# Rattus norvegicus Heatr3 HEAT repeat-containing protein 3

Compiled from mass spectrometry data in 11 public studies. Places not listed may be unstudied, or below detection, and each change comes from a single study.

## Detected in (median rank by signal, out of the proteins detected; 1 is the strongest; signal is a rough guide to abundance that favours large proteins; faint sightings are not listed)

heart primordium | #2300 of 7200 (1 study)
RCS cells | #1600 of 3400 (1 study)
astrocytes | #1700 of 3700 (1 study)
primitive heart tube | #2500 of 7100 (1 study)
INS-1 cells | #2300 of 5000 (1 study)
prostate | #2300 of 3900 (1 study)
R28 cells | #2400 of 4200 (1 study)
INS-1E cells | #3900 of 10000 (1 study)
PC12 cells | #2700 of 3900 (1 study)
cultured neuronal cells | #3500 of 6300 (1 study)
bone marrow mesenchymal stromal cells | #4200 of 7300 (1 study)

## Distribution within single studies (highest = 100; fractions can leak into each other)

fractions of INS-1E cells: cytoplasm 100, whole 58, membranes 33, nucleus 28

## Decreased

membrane-enriched fraction of rat L6 myoblast cell line differentiated into myotubes | 7-day myotubes vs undifferentiated myoblasts | 1.4× (n=3)
rat RCS chondrosarcoma cells | Torin1 vs untreated, Fam134a knockout | 1.5× (n=4)
rat RCS chondrosarcoma cells | Torin1 vs untreated, Fam134a/b/c triple knockout | 1.7× (n=4)
rat RCS chondrosarcoma cells | Torin1 vs untreated, Tex264 knockout | 1.5× (n=4)

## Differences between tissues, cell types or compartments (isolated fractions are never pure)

Rattus norvegicus INS-1E cells | membrane fraction vs total lysate | 2.1× lower (n=3)
Rattus norvegicus INS-1E cells | nucleus vs total lysate | 2.1× lower (n=3)